Title: Os12g0515400 – Os12g0515400 protein in Oryza sativa [B9GDF1]

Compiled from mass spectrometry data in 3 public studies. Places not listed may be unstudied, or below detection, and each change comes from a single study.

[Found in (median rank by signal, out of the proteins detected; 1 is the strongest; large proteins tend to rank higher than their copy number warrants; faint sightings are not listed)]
  seed  rank 570 of 6000 (1 study)
  leaf  rank 1400 of 7800 (3 studies, 820 to 2300)

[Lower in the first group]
  150 mM NaCl (12 h) vs untreated [leaves of two-week-old hydroponically grown rice plants]: 1.6-fold (n=3)

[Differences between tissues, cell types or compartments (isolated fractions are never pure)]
  seed vs leaf [Oryza sativa]: 1.9-fold higher (n=3)